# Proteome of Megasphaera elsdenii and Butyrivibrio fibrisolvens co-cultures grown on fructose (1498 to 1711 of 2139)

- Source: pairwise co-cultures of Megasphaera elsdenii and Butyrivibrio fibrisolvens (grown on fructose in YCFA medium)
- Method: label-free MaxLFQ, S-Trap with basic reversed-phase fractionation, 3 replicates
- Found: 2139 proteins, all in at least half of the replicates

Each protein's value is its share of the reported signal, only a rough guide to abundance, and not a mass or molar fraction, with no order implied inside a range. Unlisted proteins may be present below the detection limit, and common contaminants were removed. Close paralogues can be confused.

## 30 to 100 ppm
- AVO73482.1, serine dehydratase subunit alpha family protein from Megasphaera elsdenii
- AVO73483.1, UDP-N-acetylmuramate dehydrogenase from Megasphaera elsdenii
- AVO73614.1, ATP-dependent Clp protease ATP-binding subunit from Megasphaera elsdenii
- AVO73686.1, amino acid permease from Megasphaera elsdenii
- AVO73744.1, SAM-dependent DNA methyltransferase from Megasphaera elsdenii
- AVO73813.1, energy-coupling factor transporter ATPase from Megasphaera elsdenii
- AVO73828.1, phosphatase from Megasphaera elsdenii
- AVO73831.1, FAD-binding oxidoreductase from Megasphaera elsdenii
- AVO73855.1, aldehyde oxidase from Megasphaera elsdenii
- AVO73863.1, thiamine-binding protein from Megasphaera elsdenii
- AVO73910.1, bifunctional phosphoribosyl-AMP cyclohydrolase/phosphoribosyl-ATP diphosphatase HisIE from Megasphaera elsdenii
- AVO73918.1, ATP phosphoribosyltransferase regulatory subunit from Megasphaera elsdenii
- AVO73927.1, Appr-1-p processing protein from Megasphaera elsdenii
- AVO73967.1, putative selenium-dependent hydroxylase accessory protein YqeC from Megasphaera elsdenii
- AVO73986.1, hypothetical protein C6362_02950 from Megasphaera elsdenii
- AVO73995.1, dihydropteroate synthase from Megasphaera elsdenii
- AVO73997.1, hypothetical protein C6362_03020 from Megasphaera elsdenii
- AVO74002.1, thiazole synthase from Megasphaera elsdenii
- AVO74012.1, iron-containing alcohol dehydrogenase from Megasphaera elsdenii
- AVO74111.1, nitrogen fixation protein NifH from Megasphaera elsdenii
- AVO74120.1, nitrogen fixation protein NifH from Megasphaera elsdenii
- AVO74172.1, tRNA uridine-5-carboxymethylaminomethyl(34) synthesis GTPase MnmE from Megasphaera elsdenii
- AVO74261.1, YgeY family selenium metabolism-linked hydrolase from Megasphaera elsdenii
- AVO74276.1, cyclic pyranopterin monophosphate synthase MoaC from Megasphaera elsdenii
- AVO74286.1, M13 family peptidase from Megasphaera elsdenii
- AVO74294.1, sugar-binding transcriptional regulator from Megasphaera elsdenii
- AVO74316.1, carbon starvation protein A from Megasphaera elsdenii
- AVO74326.1, NAD(P)/FAD-dependent oxidoreductase from Megasphaera elsdenii
- AVO74402.1, MBL fold hydrolase from Megasphaera elsdenii
- AVO74409.1, fructose-bisphosphatase class III from Megasphaera elsdenii
- AVO74442.1, preprotein translocase subunit SecY from Megasphaera elsdenii
- AVO74456.1, protein tyrosine phosphatase from Megasphaera elsdenii
- AVO74487.1, copper amine oxidase N-terminal domain-containing protein from Megasphaera elsdenii
- AVO74498.1, ornithine decarboxylase from Megasphaera elsdenii
- AVO74587.1 from Megasphaera elsdenii
- AVO74603.1, 3-deoxy-7-phosphoheptulonate synthase from Megasphaera elsdenii
- AVO74623.1, N-acetyltransferase from Megasphaera elsdenii
- AVO74673.1, KH domain-containing protein from Megasphaera elsdenii
- AVO74695.1, DUF4041 domain-containing protein from Megasphaera elsdenii
- AVO74760.1, NADPH-dependent 7-cyano-7-deazaguanine reductase QueF from Megasphaera elsdenii
- AVO74789.1, UDP-N-acetylmuramate--L-alanine ligase from Megasphaera elsdenii
- AVO74793.1, transcriptional repressor NrdR from Megasphaera elsdenii
- AVO74845.1, nucleoside kinase from Megasphaera elsdenii
- AVO74909.1, threonylcarbamoyl-AMP synthase from Megasphaera elsdenii
- AVO74925.1, S-layer homology domain-containing protein from Megasphaera elsdenii
- AVO74936.1, ATP-dependent sacrificial sulfur transferase LarE from Megasphaera elsdenii
- AVO74983.1, NAD(+) synthase from Megasphaera elsdenii
- AVO74987.1 from Megasphaera elsdenii
- AVO74999.1, thiamine phosphate synthase from Megasphaera elsdenii
- AVO75004.1, MBL fold metallo-hydrolase from Megasphaera elsdenii
- AVO75107.1, UDP-galactopyranose mutase from Megasphaera elsdenii
- AVO75119.1, glycogen synthase GlgA from Megasphaera elsdenii
- AVO75204.1, NAD-dependent DNA ligase LigA from Megasphaera elsdenii
- AVO75210.1, dTDP-4-dehydrorhamnose reductase from Megasphaera elsdenii
- AVO75235.1, methionine ABC transporter ATP-binding protein from Megasphaera elsdenii
- AVO75236.1, aminopeptidase from Megasphaera elsdenii
- AVO75246.1, peptide chain release factor 3 from Megasphaera elsdenii
- AVO75308.1, class II aldolase/adducin family protein from Megasphaera elsdenii
- AVO75321.1, hypothetical protein C6362_10405 from Megasphaera elsdenii
- AVO75327.1, 23S rRNA (adenine(2503)-C(2))-methyltransferase RlmN from Megasphaera elsdenii
- AVO75346.1, S-methyl-5'-thioadenosine phosphorylase from Megasphaera elsdenii
- AVO75373.1, anaerobic sulfite reductase subunit AsrA from Megasphaera elsdenii
- AVO75374.1, anaerobic sulfite reductase subunit B from Megasphaera elsdenii
- AVO75386.1, pyridoxamine 5-phosphate oxidase from Megasphaera elsdenii
- AVO75408.1, NAD(P)-dependent oxidoreductase from Megasphaera elsdenii
- AVO75433.1, VWA domain-containing protein from Megasphaera elsdenii
- AVO75483.1, septum formation inhibitor Maf from Megasphaera elsdenii
- AVO75520.1, penicillin-binding protein 2 from Megasphaera elsdenii
- AVO75540.1, ribonuclease M5 from Megasphaera elsdenii
- AVO75592.1, peptidase M48 Ste24p from Megasphaera elsdenii
- CCC72413.1, putative septum site-determining protein divIVA from Megasphaera elsdenii
- CCC73131.1, cell shape determining protein from Megasphaera elsdenii
- CCC73174.1, RNA methyltransferase from Megasphaera elsdenii
- SHH02520.1, ABC-2 type transport system ATP-binding protein from Butyrivibrio fibrisolvens
- SHH03328.1, hypothetical protein SAMN02745229_00046 from Butyrivibrio fibrisolvens
- SHH04414.1, alpha-N-arabinofuranosidase from Butyrivibrio fibrisolvens
- SHH07044.1, Cupin domain-containing protein from Butyrivibrio fibrisolvens
- SHH13468.1, Pentapeptide repeat-containing protein from Butyrivibrio fibrisolvens
- SHH41753.1, hypothetical protein SAMN02745229_00392 from Butyrivibrio fibrisolvens
- SHH41887.1, orotate phosphoribosyltransferase from Butyrivibrio fibrisolvens
- SHH42638.1, DNA polymerase I from Butyrivibrio fibrisolvens
- SHH43026.1, nicotinate phosphoribosyltransferase from Butyrivibrio fibrisolvens
- SHH43112.1, FRG domain-containing protein from Butyrivibrio fibrisolvens
- SHH43655.1, GTP-binding protein LepA from Butyrivibrio fibrisolvens
- SHH45025.1, ADP-ribose pyrophosphatase YjhB, NUDIX family from Butyrivibrio fibrisolvens
- SHH48654.1, L-threonine aldolase from Butyrivibrio fibrisolvens
- SHH49143.1, methyl-accepting chemotaxis protein from Butyrivibrio fibrisolvens
- SHH53697.1, shikimate dehydrogenase from Butyrivibrio fibrisolvens
- SHH56848.1, protein of unknown function from Butyrivibrio fibrisolvens
- SHH67167.1, methyl-accepting chemotaxis protein from Butyrivibrio fibrisolvens
- SHH68169.1, Hydrogenase maturation factor from Butyrivibrio fibrisolvens
- SHH68513.1, fructokinase from Butyrivibrio fibrisolvens
- SHH68760.1, L-aspartate 1-decarboxylase from Butyrivibrio fibrisolvens
- SHH82556.1, MoxR-like ATPase from Butyrivibrio fibrisolvens
- SHH82864.1, DNA-directed RNA polymerase, subunit RPC12/RpoP, contains C4-type Zn-finger from Butyrivibrio fibrisolvens
- SHH83675.1, septum formation protein from Butyrivibrio fibrisolvens
- SHH84717.1, alpha-D-xyloside xylohydrolase from Butyrivibrio fibrisolvens
- SHH87936.1, MutS domain V from Butyrivibrio fibrisolvens
- SHH87993.1, cell division protease FtsH from Butyrivibrio fibrisolvens
- SHH89690.1, Response regulator receiver domain-containing protein from Butyrivibrio fibrisolvens
- SHH89737.1, hypothetical protein SAMN02745229_01118 from Butyrivibrio fibrisolvens
- SHH93594.1, Predicted acetyltransferase from Butyrivibrio fibrisolvens
- SHH94243.1, Predicted component of the ribosome quality control (RQC) complex, YloA/Tae2 family, contains fibronectin-binding (FbpA) and DUF814 domains from Butyrivibrio fibrisolvens
- SHH94327.1, ribosomal protein S12 methylthiotransferase from Butyrivibrio fibrisolvens
- SHH94460.1, pyridoxine kinase from Butyrivibrio fibrisolvens
- SHI03398.1, asparagine synthase (glutamine-hydrolysing) from Butyrivibrio fibrisolvens
- SHI03554.1, UDP-4-amino-4-deoxy-L-arabinose formyltransferase / UDP-glucuronic acid dehydrogenase (UDP-4-keto-hexauronic acid decarboxylating) from Butyrivibrio fibrisolvens
- SHI04039.1, N-acylneuraminate cytidylyltransferase from Butyrivibrio fibrisolvens
- SHI04653.1, replicative DNA helicase from Butyrivibrio fibrisolvens
- SHI04700.1, zinc-ribbon domain-containing protein from Butyrivibrio fibrisolvens
- SHI04795.1, hypothetical protein SAMN02745229_01404 from Butyrivibrio fibrisolvens
- SHI11432.1, multiple sugar transport system substrate-binding protein from Butyrivibrio fibrisolvens
- SHI11761.1, hypothetical protein SAMN02745229_01521 from Butyrivibrio fibrisolvens
- SHI11854.1, D-tyrosyl-tRNA(Tyr) deacylase from Butyrivibrio fibrisolvens
- SHI12672.1, hypothetical protein SAMN02745229_01552 from Butyrivibrio fibrisolvens
- SHI13019.1, capsular exopolysaccharide family from Butyrivibrio fibrisolvens
- SHI15143.1, homoserine O-succinyltransferase from Butyrivibrio fibrisolvens
- SHI15216.1, cell division topological specificity factor from Butyrivibrio fibrisolvens
- SHI15297.1, RNA polymerase sigma factor for flagellar operon FliA from Butyrivibrio fibrisolvens
- SHI15476.1, flagellar motor switch protein FliN/FliY from Butyrivibrio fibrisolvens
- SHI15579.1, Protein of unknown function from Butyrivibrio fibrisolvens
- SHI15689.1, DNA topoisomerase-1 from Butyrivibrio fibrisolvens
- SHI15765.1, fructuronate reductase from Butyrivibrio fibrisolvens
- SHI15774.1, mannonate dehydratase from Butyrivibrio fibrisolvens
- SHI16050.1, Putative transposase, YhgA-like from Butyrivibrio fibrisolvens
- SHI17437.1, flagellar protein FliS from Butyrivibrio fibrisolvens
- SHI17454.1, flagellar protein FlaG from Butyrivibrio fibrisolvens
- SHI17533.1, 2-C-methyl-D-erythritol 4-phosphate cytidylyltransferase from Butyrivibrio fibrisolvens
- SHI17648.1, raffinose/stachyose/melibiose transport system permease protein from Butyrivibrio fibrisolvens
- SHI17719.1, histidinol-phosphate aminotransferase from Butyrivibrio fibrisolvens
- SHI17812.1, HDIG domain-containing protein from Butyrivibrio fibrisolvens
- SHI18551.1, 2',3'-cyclic-nucleotide 2'-phosphodiesterase / 3'-nucleotidase from Butyrivibrio fibrisolvens
- SHI18616.1, dihydroneopterin aldolase / 2-amino-4-hydroxy-6-hydroxymethyldihydropteridine diphosphokinase from Butyrivibrio fibrisolvens
- SHI18686.1, alpha-galactosidase from Butyrivibrio fibrisolvens
- SHI20497.1, carboxyl-terminal processing protease from Butyrivibrio fibrisolvens
- SHI20589.1, putative protease from Butyrivibrio fibrisolvens
- SHI20696.1, thiamine biosynthesis protein ThiI from Butyrivibrio fibrisolvens
- SHI20707.1, cysteine desulfurase from Butyrivibrio fibrisolvens
- SHI21795.1, Isopentenyldiphosphate isomerase from Butyrivibrio fibrisolvens
- SHI21824.1, L-amino acid N-acyltransferase YncA from Butyrivibrio fibrisolvens
- SHI21902.1, alpha-glucosidase from Butyrivibrio fibrisolvens
- SHI22488.1, hypothetical protein SAMN02745229_02192 from Butyrivibrio fibrisolvens
- SHI22495.1, hypothetical protein SAMN02745229_02193 from Butyrivibrio fibrisolvens
- SHI23166.1, N-acetylmuramoyl-L-alanine amidase from Butyrivibrio fibrisolvens
- SHI24140.1, GTP-binding protein Era from Butyrivibrio fibrisolvens
- SHI24196.1, alanine racemase from Butyrivibrio fibrisolvens
- SHI24479.1, phenylacetate-CoA ligase from Butyrivibrio fibrisolvens
- SHI24588.1, hypothetical protein SAMN02745229_02364 from Butyrivibrio fibrisolvens
- SHI25259.1, hypothetical protein SAMN02745229_02422 from Butyrivibrio fibrisolvens
- SHI25265.1, uncharacterized protein, PH0010 family/AmmeMemoRadiSam system protein A/AmmeMemoRadiSam system protein B from Butyrivibrio fibrisolvens
- SHI25278.1, hypothetical protein SAMN02745229_02425 from Butyrivibrio fibrisolvens
- SHI25315.1, alanyl-tRNA synthetase from Butyrivibrio fibrisolvens
- SHI25540.1, glycine hydroxymethyltransferase from Butyrivibrio fibrisolvens
- SHI25865.1, histidine triad (HIT) family protein from Butyrivibrio fibrisolvens
- SHI25876.1, SCP-2 sterol transfer family protein from Butyrivibrio fibrisolvens
- SHI25948.1, flagellin from Butyrivibrio fibrisolvens
- SHI25970.1, 16S rRNA (adenine1518-N6/adenine1519-N6)-dimethyltransferase from Butyrivibrio fibrisolvens
- SHI26040.1, PH domain-containing protein from Butyrivibrio fibrisolvens
- SHI26048.1, DNA-binding response regulator, OmpR family, contains REC and winged-helix (wHTH) domain from Butyrivibrio fibrisolvens
- SHI26106.1, hypothetical protein SAMN02745229_02526 from Butyrivibrio fibrisolvens
- SHI26989.1, 23S rRNA (cytosine1962-C5)-methyltransferase from Butyrivibrio fibrisolvens
- SHI27125.1, methionyl aminopeptidase from Butyrivibrio fibrisolvens
- SHI27933.1, Ribosomal protein S18 acetylase RimI from Butyrivibrio fibrisolvens
- SHI28078.1, phosphoribosylaminoimidazolecarboxamide formyltransferase / IMP cyclohydrolase from Butyrivibrio fibrisolvens
- SHI28314.1, Methyltransferase domain-containing protein from Butyrivibrio fibrisolvens
- SHI28357.1, Ig-like domain (group 2) from Butyrivibrio fibrisolvens
- SHI28380.1, hypothetical protein SAMN02745229_02751 from Butyrivibrio fibrisolvens
- SHI28506.1, Flagellin FlgL from Butyrivibrio fibrisolvens
- SHI28519.1, flagellar hook-associated protein 1 FlgK from Butyrivibrio fibrisolvens
- SHI28631.1, peptidyl-tRNA hydrolase, PTH1 family from Butyrivibrio fibrisolvens
- SHI28872.1, ornithine carbamoyltransferase from Butyrivibrio fibrisolvens
- SHI29737.1, alpha-L-fucosidase from Butyrivibrio fibrisolvens
- SHI31401.1, UDP-glucuronate 4-epimerase from Butyrivibrio fibrisolvens
- SHI34596.1, Guanylate kinase from Butyrivibrio fibrisolvens
- SHI38486.1, alpha-galactosidase from Butyrivibrio fibrisolvens
- SHI39675.1, Formiminotetrahydrofolate cyclodeaminase from Butyrivibrio fibrisolvens
- SHI40667.1, uncharacterized protein, YigZ family from Butyrivibrio fibrisolvens
- SHI43040.1, putative aldouronate transport system substrate-binding protein from Butyrivibrio fibrisolvens
- SHI43266.1, Polygalacturonase from Butyrivibrio fibrisolvens
- SHI44052.1, hypothetical protein SAMN02745229_03098 from Butyrivibrio fibrisolvens
- SHI45745.1, tRNA A37 threonylcarbamoyladenosine dehydratase from Butyrivibrio fibrisolvens
- SHI46116.1, D-methionine transport system ATP-binding protein from Butyrivibrio fibrisolvens
- SHI50315.1, ribonucleoside-triphosphate reductase class III catalytic subunit from Butyrivibrio fibrisolvens
- SHI52717.1, phosphate:Na+ symporter from Butyrivibrio fibrisolvens
- SHI56252.1, chromosomal replication initiator protein from Butyrivibrio fibrisolvens
- SHI56726.1, Protein of unknown function from Butyrivibrio fibrisolvens
- SHI58143.1, LD-carboxypeptidase LdcB, LAS superfamily from Butyrivibrio fibrisolvens
- SHI59212.1, riboflavin kinase / FMN adenylyltransferase from Butyrivibrio fibrisolvens
- SHI59729.1, 1-deoxy-D-xylulose-5-phosphate synthase from Butyrivibrio fibrisolvens
- SHI59779.1, 23S rRNA (cytidine1920-2'-O)/16S rRNA (cytidine1409-2'-O)-methyltransferase from Butyrivibrio fibrisolvens
- SHI60454.1, Nucleotidyl transferase AbiEii toxin, Type IV TA system from Butyrivibrio fibrisolvens
- SHI66732.1, hypothetical protein SAMN02745229_03433 from Butyrivibrio fibrisolvens
- SHI66880.1, Methyltransferase domain-containing protein from Butyrivibrio fibrisolvens
- SHI73318.1, DNA-binding transcriptional activator of the SARP family from Butyrivibrio fibrisolvens
- SHI80241.1, ABC-type Na+ efflux pump, permease component from Butyrivibrio fibrisolvens
- SHI82399.1, xylan 1,4-beta-xylosidase from Butyrivibrio fibrisolvens
- SHI82930.1, Glycosyl hydrolases family 43 from Butyrivibrio fibrisolvens
- SHI84609.1, chemotaxis protein methyltransferase CheR from Butyrivibrio fibrisolvens
- SHI86668.1, hypothetical protein SAMN02745229_03754 from Butyrivibrio fibrisolvens
- SHI88619.1, UDP-N-acetylglucosamine 2-epimerase (non-hydrolysing) from Butyrivibrio fibrisolvens
- SHI92549.1, hypothetical protein SAMN02745229_03849 from Butyrivibrio fibrisolvens
- SHI92712.1, ribokinase from Butyrivibrio fibrisolvens
- SHI95495.1, amidophosphoribosyltransferase from Butyrivibrio fibrisolvens
- SHI95775.1, glutamine synthetase from Butyrivibrio fibrisolvens
- SHI96506.1, Site-specific DNA recombinase from Butyrivibrio fibrisolvens
- SHI98268.1, GTP-binding protein from Butyrivibrio fibrisolvens
- SHJ05297.1, Putative cell wall binding repeat-containing protein from Butyrivibrio fibrisolvens
- SHJ06721.1, hypothetical protein SAMN02745229_04050 from Butyrivibrio fibrisolvens
- SHJ07558.1, putative two-component system response regulator from Butyrivibrio fibrisolvens
- SHJ10293.1, ATP-binding cassette, subfamily B from Butyrivibrio fibrisolvens
- WP_014015799.1, NAD-dependent epimerase/dehydratase family protein from Megasphaera elsdenii
- WP_014015846.1, phosphate acetyltransferase from Megasphaera elsdenii
- WP_014015942.1, methyltransferase domain-containing protein from Megasphaera elsdenii
- WP_014016622.1, carbon-nitrogen hydrolase family protein from Megasphaera elsdenii